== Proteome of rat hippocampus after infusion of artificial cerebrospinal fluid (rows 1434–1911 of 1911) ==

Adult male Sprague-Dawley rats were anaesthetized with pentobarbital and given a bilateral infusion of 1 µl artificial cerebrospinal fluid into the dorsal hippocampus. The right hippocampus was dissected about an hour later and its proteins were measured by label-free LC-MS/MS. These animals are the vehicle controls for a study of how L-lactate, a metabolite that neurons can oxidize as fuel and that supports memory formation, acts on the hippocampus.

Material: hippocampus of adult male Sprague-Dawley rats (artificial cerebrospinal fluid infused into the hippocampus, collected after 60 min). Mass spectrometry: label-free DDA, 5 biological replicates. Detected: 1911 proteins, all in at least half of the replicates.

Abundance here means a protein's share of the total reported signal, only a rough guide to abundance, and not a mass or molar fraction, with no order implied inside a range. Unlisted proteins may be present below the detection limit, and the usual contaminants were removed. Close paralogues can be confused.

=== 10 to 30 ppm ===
  Abce1 ATP-binding cassette subfamily E member 1
  Abhd12 Lysophosphatidylserine lipase ABHD12
  Abl2 Tyrosine-protein kinase
  Acaa2 3-ketoacyl-CoA thiolase, mitochondrial
  Actr10 ARP10 actin-related protein 10 homolog (S. cerevisiae)
  Adcyap1r1 Pituitary adenylate cyclase-activating polypeptide type I receptor
  Adgrl1 Adhesion G protein-coupled receptor L1
  Adk Adenosine kinase
  Adprhl2 ADP-ribosylhydrolase like 2 (Predicted)
  Adss Adenylosuccinate synthetase isozyme 2
  Agk Acylglycerol kinase
  Aifm1 Apoptosis-inducing factor 1, mitochondrial
  Aip AH receptor-interacting protein
  Ajm1 Apical junction component 1 homolog
  Akap12 A-kinase anchor protein 12
  Anln Anillin, actin-binding protein
  Anp32b Acidic leucine-rich nuclear phosphoprotein 32 family member B
  Aplp1 Amyloid beta precursor-like protein 1
  Apoa1 Apolipoprotein A-I
  Aprt Adenine phosphoribosyltransferase
  Arcn1 Coatomer subunit delta
  Arhgap21 Rho GTPase-activating protein 21
  Arhgap32 Rho GTPase-activating protein 32
  Arhgap44 Rho GTPase-activating protein 44
  Armc10 Armadillo repeat-containing protein 10
  Asap1 Arf-GAP with SH3 domain, ANK repeat and PH domain-containing protein 1
  Atcay Caytaxin
  Atxn2 Ataxin 2
  Bles03 UPF0696 protein C11orf68 homolog
  Btbd17 BTB domain-containing 17
  Btbd8 BTB/POZ domain-containing protein 8
  Cacna1e Voltage-dependent R-type calcium channel subunit alpha
  Cacybp Calcyclin-binding protein
  Camk4 Calcium/calmodulin-dependent protein kinase type IV
  Camkk2 Calcium/calmodulin-dependent protein kinase kinase 2
  Camsap3 Calmodulin-regulated spectrin-associated protein family, member 3
  Cast Calpastatin
  Cat Catalase
  Cbs Cystathionine beta-synthase
  Ccdc177 Coiled-coil domain-containing 177
  Cdkl5 Cyclin-dependent kinase-like 5
  Cenpv Centromere protein V
  Cep170 CEP170_C domain-containing protein
  Chmp1a Charged multivesicular body protein 1A
  Chordc1 Cysteine and histidine-rich domain-containing protein 1
  Ciapin1 Anamorsin
  Clasp1 Cytoplasmic linker-associated protein 1
  Clpp ATP-dependent Clp protease proteolytic subunit
  Cmas Cytidine monophosphate N-acetylneuraminic acid synthetase
  Cmpk2 Cytidine/uridine monophosphate kinase 2
  Cnbp CCHC-type zinc finger nucleic acid binding protein
  Comt Catechol O-methyltransferase
  Cops7b COP9 (Constitutive photomorphogenic) homolog, subunit 7b (Arabidopsis thaliana) (Predicted), isoform CRA_b
  Crtc1 CREB-regulated transcription coactivator 1
  Cryl1 Lambda-crystallin homolog
  Cse1l Chromosome segregation 1-like
  Cyb5r3 NADH-cytochrome b5 reductase 3
  Dag1 Dystroglycan 1
  Ddost Dolichyl-diphosphooligosaccharide--protein glycosyltransferase 48 kDa subunit
  Ddx39b Spliceosome RNA helicase Ddx39b
  Denr Density-regulated protein
  Dgkz Diacylglycerol kinase zeta
  Dnaja3 DnaJ heat shock protein family (Hsp40) member A3
  Dnajb2 DnaJ heat shock protein family (Hsp40) member B2
  Dnajb6 DnaJ homolog subfamily B member 6
  Dnm3 Dynamin-3
  Eif3a Eukaryotic translation initiation factor 3 subunit A
  Eif3b Eukaryotic translation initiation factor 3 subunit B
  Eif3g Eukaryotic translation initiation factor 3 subunit G
  Elfn2 Extracellular leucine-rich repeat and fibronectin type III domain-containing 2
  Elob Elongin-B
  Eno3 Beta-enolase
  Epdr1 Mammalian ependymin-related protein 1
  Epm2aip1 EPM2A-interacting protein 1
  Ergic1 Endoplasmic reticulum-golgi intermediate compartment 1
  Erlin2 Erlin-2
  Erp44
  Etl4 Enhancer trap locus 4
  Evl Ena/VASP-like protein
  Exoc3 Exocyst complex component 3
  Fam120a Family with sequence similarity 120A
  Fdps Farnesyl pyrophosphate synthase
  Fmr1 Synaptic functional regulator FMR1
  Fn3krp Fructosamine-3-kinase-related protein
  Fnbp1 Formin-binding protein 1
  Folh1 Folate hydrolase
  Frrs1l DOMON domain-containing protein FRRS1L
  Fsd1 Fibronectin type 3 and SPRY domain-containing protein
  Galm Galactose mutarotase
  Ganab Alpha glucosidase 2 alpha neutral subunit (Predicted)
  Gart Trifunctional purine biosynthetic protein adenosine-3
  Gas7 Growth arrest-specific protein 7
  Gbe1 Glucan (1,4-alpha-), branching enzyme 1
  Gcsh Glycine cleavage system H protein, mitochondrial
  Gdpd1 Lysophospholipase D GDPD1
  Get3 ATPase Get3
  Gfod1 Glucose-fructose oxidoreductase domain-containing 1
  Gga1 Golgi-associated, gamma adaptin ear-containing, ARF-binding protein 1
  Gga3 ADP-ribosylation factor-binding protein GGA3
  Gipc1 PDZ domain-containing protein GIPC1
  Gk Glycerol kinase
  Glrx5 Glutaredoxin 5
  Gng12 Guanine nucleotide-binding protein subunit gamma
  Gng13 G protein subunit gamma 13
  Gng4 Guanine nucleotide-binding protein subunit gamma
  Gng7 Guanine nucleotide-binding protein subunit gamma
  Gnl1 Guanine nucleotide-binding protein-like 1
  Gorasp2 Golgi reassembly-stacking protein 2
  Gpc4 Glypican 4
  Gprc5b G protein-coupled receptor, class C, group 5, member B
  Gps1 COP9 signalosome complex subunit 1
  Grk2 Beta-adrenergic receptor kinase 1
  Grm7 Metabotropic glutamate receptor 7
  Grpel1 GrpE protein homolog
  Hccs Cytochrome c heme lyase
  Hdlbp High density lipoprotein binding protein (Vigilin)
  Hmgcs1 Hydroxymethylglutaryl-CoA synthase, cytoplasmic
  Hnrnpf Heterogeneous nuclear ribonucleoprotein F
  Hnrnph2 Heterogeneous nuclear ribonucleoprotein H2
  Hnrnph3 Heterogeneous nuclear ribonucleoprotein H3
  Hnrnpul2 Heterogeneous nuclear ribonucleoprotein U-like 2
  Hpcal1 Hippocalcin-like protein 1
  Hpx Hemopexin
  Hsd17b4 Hsd17b4 protein
  Hspa1a Heat shock 70 kDa protein 1A
  Huwe1 E3 ubiquitin-protein ligase HUWE1
  Hypk Huntingtin-interacting protein K
  Ilf2 Ilf2 protein
  Ilf3 Interleukin enhancer-binding factor 3
  Inpp5j Phosphatidylinositol 4,5-bisphosphate 5-phosphatase A
  Ipo4 Importin 4
  Itgb1 Integrin beta-1
  Kcnq2 Potassium voltage-gated channel subfamily KQT member 2
  Kpna6 Importin subunit alpha
  Kyat3 Kynurenine--oxoglutarate transaminase 3
  Lamb2 Laminin subunit beta-2
  Lamc1 Laminin subunit gamma 1
  Llgl1 Lethal(2) giant larvae protein homolog 1
  Lmnb2 Lamin B2
  Lmo7 LIM domain 7
  LOC100360940 Diablo-like
  LOC100362453 Serine/threonine-protein phosphatase
  LOC100911295 High-mobility group nucleosome binding domain 1
  LOC100912604 Spermidine synthase
  LOC108348044 Ras and Rab interactor 1
  LOC108348065 Histone deacetylase 6
  LOC681410 Heterogeneous nuclear ribonucleoprotein A0
  Lrrc47 Leucine-rich repeat-containing 47
  Lrrc4b Leucine-rich repeat-containing protein 4B
  Lrrc57 Leucine-rich repeat-containing protein 57
  Lypla1 Acyl-protein thioesterase 1
  Magi1 Membrane-associated guanylate kinase, WW and PDZ domain-containing protein 1
  Map2k6 Mitogen-activated protein kinase kinase 6
  Mdp1 Magnesium-dependent phosphatase 1
  Mecp2 Methyl-CpG-binding protein 2
  Mgll Monoglyceride lipase
  Mlf2 Myeloid leukemia factor 2
  Msn Moesin
  Mtfr1l Mitochondrial fission regulator 1-like
  Myo6 Myosin VI
  Nans N-acetylneuraminate synthase
  Nav1 Neuron navigator 1
  Ncald Neurocalcin-delta
  Ndufab1 Acyl carrier protein
  Nenf Neudesin
  Nfu1 Histone cell cycle regulation defective interacting protein 5 (Predicted), isoform CRA_a
  Nos1 Nitric oxide synthase, brain
  Nrn1 Neuritin
  Ntrk2 Tyrosine-protein kinase receptor
  Ntrk3 NT-3 growth factor receptor
  Nucks1 Nuclear ubiquitous casein and cyclin-dependent kinase substrate 1
  Nudt9 ADP-ribose pyrophosphatase, mitochondrial
  Numbl Numb-like protein
  Osbp Oxysterol-binding protein
  Oscp1 Protein OSCP1
  Pcbp3 Poly(rC)-binding protein 3
  Pcca Propionyl-CoA carboxylase alpha chain, mitochondrial
  Pcdh9 Protocadherin 9
  Pdia4 Protein disulfide-isomerase A4
  Pdk2 Protein-serine/threonine kinase
  Pdk3 Protein-serine/threonine kinase
  Pex14 Peroxisomal membrane protein PEX14
  Pex5l PEX5-related protein
  Pgm3 Phosphoacetylglucosamine mutase
  Pitpnm1 Membrane-associated phosphatidylinositol transfer protein 1
  Pkia cAMP-dependent protein kinase inhibitor alpha
  Plcl1 Inactive phospholipase C-like protein 1
  Plxnb1 Plexin B1
  Ppm1a Protein phosphatase 1A
  Ppp2r5b Serine/threonine-protein phosphatase 2A 56 kDa regulatory subunit beta isoform
  Ppp2r5d Serine/threonine-protein phosphatase 2A 56 kDa regulatory subunit
  Prkar1a cAMP-dependent protein kinase type I-alpha regulatory subunit
  Prmt5 Protein arginine N-methyltransferase 5
  Prodh1 Proline dehydrogenase
  Prr36 Proline-rich 36
  Prune2 Protein prune homolog 2
  Psmd12 Proteasome (Prosome, macropain) 26S subunit, non-ATPase, 12
  Psmd5 Proteasome (Prosome, macropain) 26S subunit, non-ATPase, 5 (Predicted), isoform CRA_a
  Ptbp2 Polypyrimidine tract-binding protein 2
  Ptpn23 Tyrosine-protein phosphatase non-receptor type 23
  Rab11fip5 RAB11 family-interacting protein 5
  Rab33b RAB33B, member RAS oncogene family
  Rack1 Small ribosomal subunit protein RACK1
  Rap1a Ras-related protein Rap-1A
  Rasgrf1 Ras-specific guanine nucleotide-releasing factor 1
  Rbm14 RCG48334, isoform CRA_e
  Rbm39 RNA-binding motif protein 39
  Rbmx RNA-binding motif protein, X chromosome
  Reep2 Receptor expression-enhancing protein
  Relch RAB11-binding and LisH domain, coiled-coil and HEAT repeat-containing
  RGD1562402 Similar to 60S ribosomal protein L27a
  Rheb GTP-binding protein Rheb
  Rimbp2 RIMS-binding protein 2
  Rnf214 Ring finger protein 214
  Rps10 Small ribosomal subunit protein eS10
  Rras2 RAS-related 2
  Rtn4ip1 Reticulon 4-interacting protein 1
  Ruvbl1 RuvB-like 1
  Ruvbl2 RuvB-like helicase
  Sacm1l Phosphatidylinositol-3-phosphatase SAC1
  Sarnp SAP domain-containing ribonucleoprotein
  Sars Seryl-aminoacyl-tRNA synthetase 1, isoform CRA_a
  Sec23a Protein transport protein SEC23
  Serpina3k Serine protease inhibitor A3K
  Sez6l2 RCG40132, isoform CRA_a
  Sf1 Splicing factor 1
  Sgtb Small glutamine-rich tetratricopeptide repeat-containing protein beta
  Sh3gl3 Endophilin-A3
  Sipa1l1 Signal-induced proliferation-associated 1-like protein 1
  Slc27a1 Long-chain fatty acid transport protein 1
  Slc2a13 Proton myo-inositol cotransporter
  Slc30a3 Probable proton-coupled zinc antiporter SLC30A3
  Slc44a1 CDW92 antigen, isoform CRA_b
  Slc9a1 Sodium/hydrogen exchanger 1
  Smpdl3b Acid sphingomyelinase-like phosphodiesterase
  Snrpd2 Small nuclear ribonucleoprotein Sm D2
  Snta1 Snta1 protein
  Snx2 Sorting nexin 2
  Sorbs1 Sorbin and SH3 domain-containing protein 1
  Sorbs2 Sorbin and SH3 domain-containing protein 2
  Sparcl1 SPARC-like 1 (Mast9, hevin), isoform CRA_a
  Spart Spartin
  Spr Sepiapterin reductase
  Srgap1 SLIT-ROBO Rho GTPase-activating protein 1
  Srrm2 Serine/arginine repetitive matrix 2
  Srsf4 Serine and arginine-rich-splicing factor 4
  Suclg2 Succinate--CoA ligase
  Sugt1 Protein SGT1 homolog
  Syncrip Heterogeneous nuclear ribonucleoprotein Q
  Synrg Synergin gamma
  Syt7 Synaptotagmin-7
  Tars Threonyl-tRNA synthetase
  Tbcd Tubulin folding cofactor D
  Tcp11l1 T-complex 11-like 1
  Tecpr1 Tectonin beta-propeller repeat-containing protein 1
  Tiprl TIP41-like protein
  Tjp1 Tight junction protein ZO-1
  Tnik TRAF2 and NCK-interacting kinase
  Tom1l2 Target of myb1-like 2 membrane-trafficking protein
  Trim3 Tripartite motif protein 3, isoform CRA_a
  Trim9 E3 ubiquitin-protein ligase TRIM9
  Tspan7 Tetraspanin
  Ttyh3 Protein tweety homolog
  Twf2 Protein tyrosine kinase 9-like (A6-related protein) (Predicted), isoform CRA_b
  Txnrd1 Thioredoxin reductase 1, cytoplasmic
  Uba6 Similar to RIKEN cDNA 5730469D23 (Predicted)
  Ube2z Ubiquitin-conjugating enzyme E2 Z
  Ubqln1 Ubiquilin 1, isoform CRA_a
  Ubr4 E3 ubiquitin-protein ligase UBR4
  Vcpip1 Deubiquitinating protein VCPIP1
  Vps26a Vacuolar protein sorting-associated protein 26A
  Vps4a Vacuolar protein sorting-associated protein 4A
  Vps53 VPS53 subunit of GARP complex
  Wbp2 WW domain binding protein 2, isoform CRA_b
  Wdr44 WD repeat-containing protein 44
  Zbed5 Zinc finger BED-type containing 5
  Zfand2b AN1-type zinc finger protein 2B

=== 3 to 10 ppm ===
  AABR07028748.1 Gp_dh_N domain-containing protein
  Abcf2 ATP-binding cassette subfamily F member 2
  Abhd14b Putative protein-lysine deacylase ABHD14B
  Acaa1a 3-ketoacyl-CoA thiolase A, peroxisomal
  Acbd6 Acyl-CoA-binding domain-containing protein 6
  Acsl1 Long-chain-fatty-acid--CoA ligase 1
  Adgrb1 Adhesion G protein-coupled receptor B1
  Adpgk ADP-dependent glucokinase
  Akap1 A kinase (PRKA) anchor protein 1, isoform CRA_b
  Ap3m1 AP-3 complex subunit mu-1
  Arhgef12 Rho guanine nucleotide exchange factor 12
  Armcx3 Armadillo repeat-containing X-linked protein 3
  Atg9a Autophagy-related protein 9A
  Atl2 Atlastin GTPase 2
  Atp2c1 Calcium-transporting ATPase type 2C member 1
  Atp5mg ATP synthase F(0) complex subunit g, mitochondrial
  Atxn10 Ataxin-10
  Avl9 AVL9 cell migration-associated
  Bag5 BAG family molecular chaperone regulator 5
  Brsk2 Serine/threonine-protein kinase BRSK2
  Cacnb1 Voltage-dependent L-type calcium channel subunit beta-1
  Camsap1 Calmodulin-regulated spectrin-associated protein 1
  Cavin1 Caveolae-associated protein 1
  Cfap418 Cilia- and flagella-associated protein 418
  Cfl2 Cofilin 2
  Chrm1 Muscarinic acetylcholine receptor M1
  Ckap4 Cytoskeleton-associated protein 4
  Copb2 Coatomer subunit beta'
  Cops3 COP9 signalosome complex subunit 3
  Copz1 Coatomer subunit zeta
  Cpne5 Copine 5
  Crkl Crk-like protein
  Csad Cysteine sulfinic acid decarboxylase
  Csde1 Cold shock domain-containing protein E1
  Csnk1g3 Casein kinase I isoform gamma-3
  Custos Protein CUSTOS
  Cyp46a1 Cyp46a1 protein
  Dgkh Diacylglycerol kinase
  Dhx15 DEAH (Asp-Glu-Ala-His) box polypeptide 15 (Predicted), isoform CRA_b
  Dip2b Disco-interacting protein 2 homolog B
  Dmwd DM1 locus, WD repeat-containing
  Eftud2 Elongation factor Tu GTP-binding domain-containing 2
  Eif1 Eukaryotic translation initiation factor 1
  Eif4a1 Eukaryotic translation initiation factor 4A1
  Eif4g2 Eukaryotic translation initiation factor 4, gamma 2
  Erc1 ELKS/Rab6-interacting/CAST family member 1
  Faah Fatty-acid amide hydrolase 1
  Fam169a Family with sequence similarity 169, member A
  Fhl1 Four and a half LIM domains protein 1
  Fn3k Fructosamine 3 kinase
  Gabra5 Gamma-aminobutyric acid receptor subunit alpha-5
  Gabrb3 Gamma-aminobutyric acid receptor subunit beta-3
  Gamt Guanidinoacetate N-methyltransferase
  Gclc Glutamate--cysteine ligase catalytic subunit
  Glg1 Golgi apparatus protein 1
  Gmpr GMP reductase
  Gnai3 Guanine nucleotide-binding protein G(i) subunit alpha-3
  Gpt Alanine aminotransferase 1
  Grm3 Metabotropic glutamate receptor 3
  Gstk1 Glutathione S-transferase kappa 1
  Hdgfl2 Hepatoma-derived growth factor-related protein 2
  Hectd4 HECT domain E3 ubiquitin protein ligase 4
  Hsdl2 Hydroxysteroid dehydrogenase-like protein 2
  Hspa2 Heat shock-related 70 kDa protein 2
  Hspg2 Heparan sulfate proteoglycan 2
  Iah1 Isoamyl acetate-hydrolyzing esterase 1 homolog
  Inpp1 Inositol polyphosphate-1-phosphatase
  Itih4 Inter alpha-trypsin inhibitor, heavy chain 4
  Itsn2 Intersectin 2
  Jph4 Junctophilin-4
  Kb23 Type II keratin 23
  Kcna2 Potassium voltage-gated channel subfamily A member 2
  Kit Mast/stem cell growth factor receptor
  Kpna3 Importin subunit alpha
  Lars Leucyl-tRNA synthetase
  Lcp1 Lymphocyte cytosolic protein 1
  Lingo1 Leucine rich repeat neuronal 6A, isoform CRA_a
  LOC102553099 N-acetyltransferase domain-containing protein
  LOC103694210 NACHT and WD repeat domain-containing protein 2-like
  LOC103694869 Isochorismatase domain-containing protein 1
  Luc7l2 LUC7-like 2 (S. cerevisiae)
  Lztfl1 Leucine zipper transcription factor-like protein 1
  Mark1 Serine/threonine-protein kinase MARK1
  Mark3 Non-specific serine/threonine protein kinase
  Mark4 Non-specific serine/threonine protein kinase
  Mccc2 Methylcrotonoyl-CoA carboxylase beta chain, mitochondrial
  Me2 Malic enzyme
  Micu3 Calcium uptake protein 3, mitochondrial
  Mt1m Metallothionein
  Mtor Serine/threonine-protein kinase mTOR
  Mug1 Murinoglobulin-1
  Nit1 Deaminated glutathione amidase
  Nit2 Omega-amidase NIT2
  Nln Neurolysin (Metallopeptidase M3 family), isoform CRA_a
  Oxsm 3-oxoacyl-[acyl-carrier-protein] synthase, mitochondrial
  Pacsin2 Protein kinase C and casein kinase substrate in neurons 2 protein
  Palmd Palmdelphin
  Pdlim5 PDZ and LIM domain protein 5
  Pdp1 Protein phosphatase 2C, magnesium dependent, catalytic subunit, isoform CRA_a
  Pdpk1 3-phosphoinositide-dependent protein kinase 1
  Pitpnb Phosphatidylinositol transfer protein beta isoform
  Pitpnm2 Phosphatidylinositol transfer protein, membrane-associated 2
  Pkp4 Plakophilin 4
  Plcl2 Phosphoinositide phospholipase C
  Plxna1 Plexin A1
  Pnpla8 Calcium-independent phospholipase A2-gamma
  Ppfia4 Liprin-alpha-4
  Pptc7 Protein phosphatase
  Prickle2 Prickle planar cell polarity protein 2
  Prkaa1 5'-AMP-activated protein kinase catalytic subunit alpha-1
  Prkag2 Protein kinase AMP-activated non-catalytic subunit gamma 2
  Prkar1b cAMP-dependent protein kinase type I-beta regulatory subunit
  Prpf19 Pre-mRNA-processing factor 19
  Psd PH and SEC7 domain-containing protein 1
  Pspc1 Paraspeckle component 1
  Ptk2 Focal adhesion kinase 1
  Rab15 Ras-related protein Rab-15
  Rab2b RAB2B, member RAS oncogene family
  Rab8a Ras-related protein Rab-8A
  Rabep1 Rab GTPase-binding effector protein 1
  Rars1 Arginine--tRNA ligase, cytoplasmic
  RGD1311703 Similar to sid2057p
  Rhot1 Ras homolog family member T1
  Ripor2 Rho family-interacting cell polarization regulator 2
  Rnmt mRNA cap guanine-N(7) methyltransferase
  Robo2 Roundabout guidance receptor 2
  Rpl32 Large ribosomal subunit protein eL32
  Rpl36a Large ribosomal subunit protein eL42
  Scrn3 Secernin 3
  Sdsl Serine dehydratase-like
  Sec16a Protein transport protein sec16
  Sema7a Sema domain, immunoglobulin domain (Ig), and GPI membrane anchor, (Semaphorin) 7A (Predicted)
  Sfxn5 Sideroflexin-5
  Sh2d5
  Sh3glb1 Endophilin-B1
  Skiv2l Ski2-like RNA helicase
  Slc27a4 Solute carrier family 27 (Fatty acid transporter), member 4
  Slc4a1 Anion exchange protein
  Smpd3 Sphingomyelin phosphodiesterase 3
  Snrpd3 Small nuclear ribonucleoprotein Sm D3
  Snx5 Sorting nexin-5
  Spag9 Sperm-associated antigen 9
  Stk32c Serine/threonine kinase 32C
  Strn3 Striatin-3
  Stub1 E3 ubiquitin-protein ligase CHIP
  Syt3 Synaptotagmin III, isoform CRA_a
  Tbcc Tubulin folding cofactor C
  Tfg RCG52996, isoform CRA_a
  Tiam2 TIAM Rac1-associated GEF 2
  Timm10b Mitochondrial import inner membrane translocase subunit Tim10 B
  Tjp2 Tight junction protein 2
  Tmem35a Novel acetylcholine receptor chaperone
  Tmpo Lamina-associated polypeptide 2, isoform beta
  Tsc22d4 TSC22 domain family protein 4
  U2af2 U2 snRNP auxiliary factor large subunit
  Ube4b Ubiquitination factor E4B
  Vamp3 Vesicle-associated membrane protein 3
  Vkorc1l1 Vitamin K epoxide reductase complex subunit 1-like protein 1
  Wdfy1 WD repeat and FYVE domain-containing 1
  Wipi2 WD repeat domain phosphoinositide-interacting protein 2
  Xpo7 Exportin 7
  Yif1b Protein YIF1B
  Ythdf1 YTH N(6)-methyladenosine RNA-binding protein 1
  Znrd2 Mammary tumor virus receptor 2, isoform CRA_a

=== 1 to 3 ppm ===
  Arfgef2 Brefeldin A-inhibited guanine nucleotide-exchange protein 2
  Blvra Biliverdin reductase A
  Bub3 BUB3 mitotic checkpoint protein
  Cbx5 Cbx5 protein
  Cdc5l Cell division cycle 5-like protein
  Cisd2 CDGSH iron sulfur domain 2
  Cops2 COP9 signalosome complex subunit 2
  Eif3l Eukaryotic translation initiation factor 3, subunit 6 interacting protein
  Elmod1 ELMO domain-containing 1
  Ephb2 Eph receptor B2
  Eps15 Epidermal growth factor receptor pathway substrate 15
  Exoc6b Exocyst complex component
  Exoc7 Exocyst complex component 7
  Fmn2 FH2 domain-containing protein
  Gc Vitamin D-binding protein
  Gucy1a2 Guanylate cyclase soluble subunit alpha-2
  Katnb1 Katanin p80 WD40 repeat-containing subunit B1
  Kcnj6 G protein-activated inward rectifier potassium channel 2
  Lgals1 Galectin-1
  LOC100911713 Protein C10-like
  Magi2 Membrane-associated guanylate kinase, WW and PDZ domain-containing protein 2
  Map9 Microtubule-associated protein 9
  Nf1 Neurofibromin
  Nudt10 Nudix hydrolase 11
  Palm3 Paralemmin 3
  Ppp1r13b Protein phosphatase 1, regulatory subunit 13B
  Prpf8 Pre-mRNA processing factor 8, isoform CRA_a
  Rdh14 Retinol dehydrogenase 14
  Snrpn Small nuclear ribonucleoprotein-associated protein N
  Stx8 Syntaxin-8
  Tmod1 Tropomodulin-1
  Uba2 SUMO-activating enzyme subunit 2
  Vps26c Down syndrome critical region gene 3 (Predicted), isoform CRA_c

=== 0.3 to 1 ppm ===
  Lnpep Leucyl-cystinyl aminopeptidase
  Lrrc8a Volume-regulated anion channel subunit LRRC8A
  Ppp1r12c Protein phosphatase 1 regulatory subunit
  Upf1 UPF1, RNA helicase and ATPase